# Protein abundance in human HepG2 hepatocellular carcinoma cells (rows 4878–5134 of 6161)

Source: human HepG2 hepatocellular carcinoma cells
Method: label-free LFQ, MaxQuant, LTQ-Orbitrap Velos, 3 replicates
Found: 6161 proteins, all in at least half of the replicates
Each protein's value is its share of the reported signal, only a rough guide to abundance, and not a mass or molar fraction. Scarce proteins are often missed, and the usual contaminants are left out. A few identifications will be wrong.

Retinoblastoma-like protein 2 (RBL2)  6.4 ppm
Mitochondrial tRNA-specific 2-thiouridylase 1 (TRMU)  6.4 ppm
Complement decay-accelerating factor (CD55)  6.3 ppm
Cytospin-B (SPECC1)  6.3 ppm
BLOC-2 complex member HPS6 (HPS6)  6.3 ppm
Transcription initiation factor TFIID subunit 10 (TAF10)  6.3 ppm
Protein FAM83H (FAM83H)  6.3 ppm
BRCA1-A complex subunit Abraxas 1 (ABRAXAS1)  6.3 ppm
Major facilitator superfamily domain-containing protein 10 (MFSD10)  6.3 ppm
17-beta-hydroxysteroid dehydrogenase type 2 (HSD17B2)  6.3 ppm
Anion exchange protein 2 (SLC4A2)  6.3 ppm
Zinc finger protein 592 (ZNF592)  6.3 ppm
Spermatogenesis-associated serine-rich protein 2 (SPATS2)  6.3 ppm
TBC1 domain family member 9B (TBC1D9B)  6.3 ppm
Protein HTATIP2 (HTATIP2)  6.3 ppm
Serine incorporator 3 (SERINC3)  6.3 ppm
Myocardin-related transcription factor B (MRTFB)  6.3 ppm, detected in 2 of 3
Antiviral innate immune response receptor RIG-I (RIGI)  6.3 ppm
Male-enhanced antigen 1 (MEA1)  6.3 ppm, detected in 2 of 3
tRNA-splicing endonuclease subunit Sen15 (TSEN15)  6.3 ppm
Molybdenum cofactor sulfurase (MOCOS)  6.2 ppm, detected in 2 of 3
GTPase KRas (KRAS)  6.2 ppm
ADP-ribosylation factor-related protein 1 (ARFRP1)  6.2 ppm
V-type proton ATPase 116 kDa subunit a 2 (ATP6V0A2)  6.2 ppm
Sorting nexin-8 (SNX8)  6.2 ppm
Na(+)/H(+) exchange regulatory cofactor NHE-RF3 (PDZK1/PDZK1P1)  6.2 ppm
Enoyl-CoA hydratase domain-containing protein 3, mitochondrial (ECHDC3)  6.2 ppm
Mediator of RNA polymerase II transcription subunit 20 (MED20)  6.2 ppm, detected in 2 of 3
Transcription factor 20 (TCF20)  6.2 ppm
TBC1 domain family member 17 (TBC1D17)  6.2 ppm
E3 ubiquitin-protein ligase RNF126 (RNF126)  6.2 ppm, detected in 2 of 3
YEATS domain-containing protein 4 (YEATS4)  6.2 ppm
FAST kinase domain-containing protein 1, mitochondrial (FASTKD1/GTPBP3)  6.2 ppm
U5 small nuclear ribonucleoprotein TSSC4 (TSSC4)  6.2 ppm, detected in 2 of 3
HAUS augmin-like complex subunit 3 (HAUS3)  6.2 ppm
GRB10-interacting GYF protein 1 (GIGYF1)  6.2 ppm
Arsenite methyltransferase (AS3MT)  6.2 ppm
N-myc-interactor (NMI)  6.2 ppm
Transducin-like enhancer protein 3 (TLE3)  6.2 ppm
SH3 domain-containing protein 19 (SH3D19)  6.1 ppm
Uncharacterized protein DKFZp434J046 (DKFZp434J046)  6.1 ppm
Histone-lysine N-methyltransferase 2C (KMT2C)  6.1 ppm, detected in 2 of 3
GTPase Era, mitochondrial (ERAL1)  6.1 ppm
NF-kappa-B inhibitor beta (NFKBIB)  6.1 ppm, detected in 2 of 3
Bromodomain-containing protein 8 (BRD8)  6.1 ppm
Kelch domain-containing protein 4 (KLHDC4)  6.1 ppm
CMP-N-acetylneuraminate-beta-galactosamide-alpha-2,3-sialyltransferase 1 (ST3GAL1)  6.1 ppm
Proto-oncogene c-Rel (REL)  6.1 ppm
MAP kinase-interacting serine/threonine-protein kinase 1 (MKNK1)  6.1 ppm
Multiple PDZ domain protein (MPDZ)  6.1 ppm
[F-actin]-monooxygenase MICAL3 (MICAL3)  6.1 ppm
Thrombospondin-1 (THBS1)  6.1 ppm
Alpha-N-acetylgalactosaminidase (NAGA)  6.1 ppm, detected in 2 of 3
Phosphoinositide 3-kinase adapter protein 1 (PIK3AP1)  6.1 ppm
Desmocollin-2 (DSC2)  6 ppm
Nuclear receptor corepressor 2 (NCOR2)  6 ppm
Transcriptional repressor CTCF (CTCF)  6 ppm
Glutamyl-tRNA(Gln) amidotransferase subunit C, mitochondrial (GATC)  6 ppm, detected in 2 of 3
Ribonuclease H2 subunit B (RNASEH2B)  6 ppm
3-ketodihydrosphingosine reductase (KDSR)  6 ppm
ADP-ribosylation factor-binding protein GGA1 (GGA1)  6 ppm
Large ribosomal subunit protein uL18m (MRPL18)  6 ppm, detected in 2 of 3
Serine/threonine-protein kinase VRK2 (VRK2)  6 ppm
Glutathione-specific gamma-glutamylcyclotransferase 2 (CHAC2)  5.9 ppm
Transforming acidic coiled-coil-containing protein 3 (TACC3)  5.9 ppm
Zinc finger FYVE domain-containing protein 21 (ZFYVE21)  5.9 ppm
Pachytene checkpoint protein 2 homolog (TRIP13)  5.9 ppm
KH homology domain-containing protein 4 (KHDC4)  5.9 ppm
Phosphatidylcholine:ceramide cholinephosphotransferase 1 (SGMS1)  5.9 ppm
Huntingtin-interacting protein K (HYPK)  5.9 ppm
F-box only protein 11 (FBXO11)  5.9 ppm
Ras GTPase-activating protein nGAP (RASAL2)  5.9 ppm
Transmembrane protein 106B (TMEM106B)  5.9 ppm
NF-kappa-B essential modulator (IKBKG)  5.9 ppm
Peptidyl-prolyl cis-trans isomerase FKBP9 (FKBP9)  5.9 ppm
Tubulin--tyrosine ligase (TTL)  5.9 ppm, detected in 2 of 3
Signal transducer and activator of transcription 2 (STAT2)  5.9 ppm
Alpha- and gamma-adaptin-binding protein p34 (AAGAB)  5.8 ppm
N6-Methyl-AMP deaminase (MAPDA)  5.8 ppm, detected in 2 of 3
ATPase family gene 2 protein homolog A (AFG2A)  5.8 ppm
Ubiquitin-conjugating enzyme E2 A (UBE2A)  5.8 ppm
DNA topoisomerase 2-binding protein 1 (TOPBP1)  5.8 ppm
NFX1-type zinc finger-containing protein 1 (ZNFX1)  5.8 ppm
Sodium-coupled neutral amino acid symporter 1 (SLC38A1)  5.8 ppm
NAD(P)H oxidoreductase RTN4IP1, mitochondrial (RTN4IP1)  5.8 ppm
Zinc transporter ZIP4 (SLC39A4)  5.8 ppm, detected in 2 of 3
Carboxyl-terminal PDZ ligand of neuronal nitric oxide synthase protein (NOS1AP)  5.8 ppm, detected in 2 of 3
7-methylguanosine phosphate-specific 5'-nucleotidase (NT5C3B)  5.8 ppm, detected in 2 of 3
Serine/threonine-protein kinase 25 (STK25)  5.8 ppm
Alpha-tocopherol transfer protein-like (TTPAL)  5.8 ppm
Protein FAM177A1 (FAM177A1)  5.8 ppm
BLOC-2 complex member HPS5 (HPS5)  5.8 ppm, detected in 2 of 3
Nuclear receptor coactivator 7 (NCOA7)  5.8 ppm
Protein prune homolog 2 (PRUNE2)  5.8 ppm
Mitochondrial dynamics protein MIEF1 (MIEF1)  5.8 ppm
Probable ATP-dependent RNA helicase DDX59 (DDX59)  5.8 ppm
Mitochondrial import inner membrane translocase subunit Tim10 B (TIMM10B)  5.8 ppm
Protein GPR107 (GPR107)  5.7 ppm, detected in 2 of 3
Solute carrier family 12 member 6 (SLC12A6)  5.7 ppm
AFG1-like ATPase (AFG1L)  5.7 ppm, detected in 2 of 3
Condensin-2 complex subunit D3 (NCAPD3)  5.7 ppm
SEC14-like protein 2 (SEC14L2)  5.7 ppm
CTTNBP2 N-terminal-like protein (CTTNBP2NL)  5.7 ppm
Protein capicua homolog (CIC)  5.7 ppm
Ankyrin repeat and MYND domain-containing protein 2 (ANKMY2)  5.7 ppm
Dual specificity protein kinase TTK (TTK)  5.7 ppm
Torsin-4A (TOR4A)  5.7 ppm
Terminal uridylyltransferase 4 (TUT4)  5.7 ppm
Envoplakin (EVPL)  5.7 ppm
Exosome complex component CSL4 (EXOSC1)  5.7 ppm
Osteopontin (SPP1)  5.7 ppm, detected in 2 of 3
Exocyst complex component 6 (EXOC6)  5.7 ppm
Transcriptional repressor protein YY1 (YY1)  5.7 ppm
Secretory carrier-associated membrane protein 1 (SCAMP1)  5.7 ppm
Echinoderm microtubule-associated protein-like 1 (EML1)  5.7 ppm
Arf-GAP with SH3 domain, ANK repeat and PH domain-containing protein 2 (ASAP2)  5.7 ppm
Transducin-like enhancer protein 1 (TLE1)  5.7 ppm
Caveolae-associated protein 2 (CAVIN2)  5.7 ppm
STING ER exit protein (STEEP1)  5.7 ppm, detected in 2 of 3
Neural cell adhesion molecule 1 (NCAM1)  5.7 ppm
C-Maf-inducing protein (CMIP)  5.7 ppm
Rho guanine nucleotide exchange factor 28 (ARHGEF28)  5.7 ppm, detected in 2 of 3
Protein kinase C eta type (PRKCH)  5.6 ppm
Ribonuclease H2 subunit A (RNASEH2A)  5.6 ppm
Mucosa-associated lymphoid tissue lymphoma translocation protein 1 (MALT1)  5.6 ppm
Histone acetyltransferase KAT2A (KAT2A)  5.6 ppm, detected in 2 of 3
Kinesin-like protein KIF2C (KIF2C)  5.6 ppm
Protein RUFY3 (RUFY3)  5.6 ppm, detected in 2 of 3
Hyaluronan mediated motility receptor (HMMR)  5.6 ppm
Thioredoxin-interacting protein (TXNIP)  5.6 ppm
Calcium/calmodulin-dependent protein kinase kinase 2 (CAMKK2)  5.6 ppm
Protein S100-A16 (S100A16)  5.6 ppm
Peptidyl-prolyl cis-trans isomerase FKBP7 (FKBP7)  5.6 ppm, detected in 2 of 3
Phosphatidylinositol 4,5-bisphosphate 3-kinase catalytic subunit alpha isoform (PIK3CA)  5.6 ppm
DNA excision repair protein ERCC-6-like (ERCC6L)  5.6 ppm
Solute carrier family 25 member 33 (SLC25A33)  5.6 ppm
Protein ecdysoneless homolog (ECD)  5.6 ppm
AP-4 complex subunit beta-1 (AP4B1)  5.6 ppm
RAF proto-oncogene serine/threonine-protein kinase (RAF1)  5.6 ppm
E3 ubiquitin-protein ligase ZFP91 (ZFP91)  5.6 ppm
Neugrin (NGRN)  5.6 ppm
Receptor expression-enhancing protein 4 (REEP4)  5.6 ppm
Glucose-6-phosphatase 3 (G6PC3)  5.5 ppm
Bifunctional peptidase and arginyl-hydroxylase JMJD5 (KDM8)  5.5 ppm
Cysteine and histidine-rich protein 1 (CYHR1)  5.5 ppm
Rhophilin-2 (RHPN2)  5.5 ppm
Phosphatidylinositol 3-kinase regulatory subunit beta (PIK3R2)  5.5 ppm
Nuclear envelope integral membrane protein 1 (NEMP1)  5.5 ppm
Sickle tail protein homolog (KIAA1217)  5.5 ppm
Dolichyl pyrophosphate Man9GlcNAc2 alpha-1,3-glucosyltransferase (ALG6)  5.5 ppm
Sestrin-2 (SESN2)  5.5 ppm, detected in 2 of 3
Voltage-gated monoatomic cation channel TMEM109 (TMEM109)  5.5 ppm, detected in 2 of 3
Protein Smaug homolog 2 (SAMD4B)  5.5 ppm
PDZ domain-containing protein 8 (PDZD8)  5.5 ppm
Importin-13 (IPO13)  5.5 ppm
Cysteine-rich PDZ-binding protein (CRIPT)  5.5 ppm
Phosphomannomutase 1 (PMM1)  5.5 ppm
Phospholipid phosphatase 1 (PLPP1)  5.5 ppm
Large ribosomal subunit protein bL27m (MRPL27)  5.5 ppm
BAG family molecular chaperone regulator 4 (BAG4)  5.5 ppm, detected in 2 of 3
Keratinocyte-associated transmembrane protein 2 (KCT2)  5.5 ppm, detected in 2 of 3
Alanyl-tRNA editing protein Aarsd1 (AARSD1)  5.4 ppm
PRKC apoptosis WT1 regulator protein (PAWR)  5.4 ppm
Ubiquitin-protein ligase E3B (UBE3B)  5.4 ppm, detected in 2 of 3
Probable ribosome biogenesis protein RLP24 (RSL24D1)  5.4 ppm
Dehydrogenase/reductase SDR family member 11 (DHRS11)  5.4 ppm
Beta-1,3-N-acetylglucosaminyltransferase radical fringe (RFNG)  5.4 ppm, detected in 2 of 3
Dynamin-binding protein (DNMBP)  5.4 ppm
ER membrane protein complex subunit 9 (EMC9)  5.4 ppm, detected in 2 of 3
ORC ubiquitin ligase 1 (OBI1)  5.4 ppm
Calcium uptake protein 1, mitochondrial (MICU1)  5.4 ppm
Mitochondrial fission factor (MFF)  5.4 ppm
Tetratricopeptide repeat protein 39B (TTC39B)  5.4 ppm
E3 ubiquitin-protein ligase LRSAM1 (LRSAM1)  5.4 ppm
Nuclear receptor coactivator 2 (NCOA2)  5.4 ppm
Methionine aminopeptidase 1D, mitochondrial (METAP1D)  5.4 ppm, detected in 2 of 3
Rho guanine nucleotide exchange factor 40 (ARHGEF40)  5.4 ppm
Sorting nexin-18 (SNX18)  5.4 ppm
SAGA-associated factor 29 (SGF29)  5.4 ppm, detected in 2 of 3
Dynein light chain 1, cytoplasmic (DYNLL1)  5.3 ppm, detected in 2 of 3
Gametocyte-specific factor 1 (GTSF1)  5.3 ppm, detected in 2 of 3
Derlin-2 (DERL2)  5.3 ppm
Protein zyg-11 homolog B (ZYG11B)  5.3 ppm
Solute carrier family 35 member F6 (SLC35F6)  5.3 ppm, detected in 2 of 3
Peptidyl-prolyl cis-trans isomerase FKBP11 (FKBP11)  5.3 ppm
Protein Hook homolog 2 (HOOK2)  5.3 ppm
Nucleic acid dioxygenase ALKBH1 (ALKBH1)  5.3 ppm, detected in 2 of 3
C4b-binding protein alpha chain (C4BPA)  5.3 ppm
Poly [ADP-ribose] polymerase 2 (PARP2)  5.3 ppm
Plakophilin-4 (PKP4)  5.3 ppm
WD repeat and FYVE domain-containing protein 2 (WDFY2)  5.3 ppm, detected in 2 of 3
Protein arginine N-methyltransferase 7 (PRMT7)  5.3 ppm, detected in 2 of 3
GRAM domain-containing protein 4 (GRAMD4)  5.3 ppm
Glycerol-3-phosphate acyltransferase 4 (GPAT4)  5.2 ppm
Myogenesis-regulating glycosidase (MYORG)  5.2 ppm, detected in 2 of 3
tRNA-splicing endonuclease subunit Sen54 (TSEN54)  5.2 ppm
HAUS augmin-like complex subunit 1 (HAUS1)  5.2 ppm
GSK3B-interacting protein (GSKIP)  5.2 ppm, detected in 2 of 3
G patch domain-containing protein 4 (GPATCH4)  5.2 ppm, detected in 2 of 3
Phagosome assembly factor 1 (PHAF1)  5.2 ppm
Vascular endothelial zinc finger 1 (VEZF1)  5.2 ppm
DIS3-like exonuclease 1 (DIS3L)  5.2 ppm
Dehydrogenase/reductase SDR family member 13 (DHRS13)  5.2 ppm, detected in 2 of 3
Glypican-6 (GPC6)  5.2 ppm, detected in 2 of 3
Nuclear exosome regulator NRDE2 (NRDE2)  5.2 ppm
M-phase phosphoprotein 8 (MPHOSPH8)  5.2 ppm
Caspase activity and apoptosis inhibitor 1 (CAAP1)  5.2 ppm, detected in 2 of 3
Protein IMPACT (IMPACT)  5.2 ppm
Forkhead box protein K2 (FOXK2)  5.2 ppm, detected in 2 of 3
Filamin A-interacting protein 1-like (FILIP1L)  5.2 ppm, detected in 2 of 3
Transcription initiation factor TFIID subunit 5 (TAF5)  5.2 ppm
Protein PRRC2B (PRRC2B)  5.2 ppm
Complex I assembly factor TMEM126B, mitochondrial (TMEM126B)  5.2 ppm
Ras GTPase-activating-like protein IQGAP3 (IQGAP3)  5.1 ppm
Rap1 GTPase-activating protein 1 (RAP1GAP)  5.1 ppm, detected in 2 of 3
Phosphatidate phosphatase LPIN2 (LPIN2)  5.1 ppm
Cingulin-like protein 1 (CGNL1)  5.1 ppm, detected in 2 of 3
Protein Spindly (SPDL1)  5.1 ppm
GPN-loop GTPase 3 (GPN3)  5.1 ppm
Histone deacetylase complex subunit SAP130 (SAP130)  5.1 ppm
Nucleoside diphosphate kinase 3 (NME3)  5.1 ppm
D-glucuronyl C5-epimerase (GLCE)  5.1 ppm
RNA-binding region-containing protein 3 (RNPC3)  5.1 ppm
Carnosine N-methyltransferase (CARNMT1)  5.1 ppm
Polyhomeotic-like protein 3 (PHC3)  5.1 ppm, detected in 2 of 3
Sorting nexin-14 (SNX14)  5.1 ppm, detected in 2 of 3
Probable helicase senataxin (SETX)  5.1 ppm
Sodium/myo-inositol cotransporter (SLC5A3)  5.1 ppm
Splicing regulator ARVCF (ARVCF)  5.1 ppm
CCR4-NOT transcription complex subunit 4 (CNOT4)  5.1 ppm
Kalirin (KALRN)  5.1 ppm, detected in 2 of 3
F-box only protein 4 (FBXO4)  5.1 ppm, detected in 2 of 3
Signal peptide peptidase-like 2B (SPPL2B)  5.1 ppm, detected in 2 of 3
Carbohydrate sulfotransferase 14 (CHST14)  5.1 ppm
1-phosphatidylinositol 4,5-bisphosphate phosphodiesterase beta-1 (PLCB1)  5.1 ppm
MIT domain-containing protein 1 (MITD1)  5.1 ppm
NGFI-A-binding protein 2 (NAB2)  5.1 ppm
Centromere-associated protein E (CENPE)  5 ppm, detected in 2 of 3
BRCA2-interacting transcriptional repressor EMSY (EMSY)  5 ppm
High affinity cAMP-specific and IBMX-insensitive 3',5'-cyclic phosphodiesterase 8B (PDE8B)  5 ppm, detected in 2 of 3
Mitochondrial calcium uniporter regulator 1 (MCUR1)  5 ppm
Carbonic anhydrase-related protein (CA8)  5 ppm
Tumor necrosis factor receptor superfamily member 16 (NGFR)  5 ppm, detected in 2 of 3
Pleckstrin homology domain-containing family A member 7 (PLEKHA7)  5 ppm, detected in 2 of 3
Probable imidazolonepropionase (AMDHD1)  5 ppm, detected in 2 of 3
Volume-regulated anion channel subunit LRRC8E (LRRC8E)  5 ppm
GTPase HRas (HRAS)  5 ppm, detected in 2 of 3
Transmembrane protein 50A (TMEM50A)  5 ppm
TELO2-interacting protein 1 homolog (TTI1)  5 ppm, detected in 2 of 3
Double-stranded RNA-specific editase 1 (ADARB1)  5 ppm, detected in 2 of 3
Phosphatidylinositol-3-phosphate phosphatase MTMR1 (MTMR1)  5 ppm
NF-X1-type zinc finger protein NFXL1 (NFXL1)  5 ppm
Lysine-specific demethylase 2A (KDM2A)  5 ppm
Succinate dehydrogenase [ubiquinone] cytochrome b small subunit, mitochondrial (SDHD)  5 ppm, detected in 2 of 3
Programmed cell death protein 2 (PDCD2)  5 ppm
Ras-related protein Rab-3D (RAB3D)  5 ppm
2-(3-amino-3-carboxypropyl)histidine synthase subunit 2 (DPH2)  4.9 ppm, detected in 2 of 3